**Acylcarnitines in human SUM-159 breast cancer cells after high-dose (5 mM) metformin**

SUM-159 triple-negative breast cancer cells were treated with 5 mM metformin for 24 hours and compared with untreated cells by targeted LC-MS of carnitine and acylcarnitines. At millimolar concentrations metformin strongly inhibits mitochondrial complex I. Metformin is usually viewed as anti-cancer, but the study finds that low doses induce pro-tumour Src signalling through fatty acid oxidation, while high doses suppress Src signalling.

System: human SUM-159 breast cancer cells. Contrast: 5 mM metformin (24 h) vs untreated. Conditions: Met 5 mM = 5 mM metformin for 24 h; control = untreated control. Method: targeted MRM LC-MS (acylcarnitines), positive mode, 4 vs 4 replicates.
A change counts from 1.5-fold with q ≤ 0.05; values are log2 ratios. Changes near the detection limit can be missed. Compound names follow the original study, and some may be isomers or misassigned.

Of 16 compounds compared, 1 was higher and 6 lower in “Met 5 mM” than in “control”.

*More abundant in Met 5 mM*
CAR 5:0;O2: +1.1, q=0.0002.

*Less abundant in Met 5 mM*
Propionylcarnitine: -1.9, q=9e-06; Carnitine: -1.2, q=3e-06; CAR 2:0: -1.1, q=3e-06; 2-Methylbutyryl carnitine or Isovaleryl carnitine: -1.0, q=0.003; CAR 4:0: -0.8, q=0.004; CAR 12:0: -0.7, q=0.0002.

Free carnitine and a group of acylcarnitines all decrease: acetyl-, propionyl-, butyryl-, C5 branched-chain and lauroylcarnitine. Together this points to less carnitine-linked flux through mitochondrial fatty acid and branched-chain amino acid oxidation when respiration is inhibited. The oxidized C5 acylcarnitine listed as CAR 5:0;O2 rises instead.